**Proteins co-purifying with Ty1-tagged bromodomain factor 3 from bloodstream-form Trypanosoma brucei**

Ty1-tagged bromodomain factor 3 (Bdf3) was immunoprecipitated from bloodstream-form Trypanosoma brucei 2T1 cells. The pull-downs were compared with anti-Ty1 pull-downs from untagged parental cells. Bromodomains bind acetylated lysines on histones. The histone acetyltransferase HAT2 acetylates the histone variant H2A.Z, and this acetylation is needed for transcription in trypanosomes.

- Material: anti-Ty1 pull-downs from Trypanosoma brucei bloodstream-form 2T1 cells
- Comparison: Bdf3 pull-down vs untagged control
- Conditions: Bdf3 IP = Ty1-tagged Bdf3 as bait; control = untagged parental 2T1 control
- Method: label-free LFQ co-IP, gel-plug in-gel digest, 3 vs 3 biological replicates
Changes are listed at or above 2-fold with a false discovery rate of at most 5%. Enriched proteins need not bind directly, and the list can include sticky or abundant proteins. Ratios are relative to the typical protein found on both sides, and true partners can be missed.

Of 411 proteins compared, 6 were enriched.

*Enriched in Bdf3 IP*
- Tb927.11.10070, hypothetical protein, conserved: 470-fold
- Tb927.11.5230, hypothetical protein, conserved: 160-fold

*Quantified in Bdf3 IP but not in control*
- Tb927.9.13320, hypothetical protein, conserved: 3/3 replicates
- Tb927.11.13400, hypothetical protein, conserved: 3/3 replicates
- Tb927.7.2770, hypothetical protein, conserved: 3/3 replicates
- Tb927.11.11530, histone acetyltransferase, putative (HAT2): 3/3 replicates

HAT2 (Tb927.11.11530) was detected only in the Bdf3 pull-downs, together with several conserved hypothetical proteins. This points to a bromodomain protein as part of a HAT2-containing complex. The most enriched protein, Tb927.11.10070, is Bdf3 itself, and the study used this pull-down as the reciprocal experiment to confirm that HAT2 complex.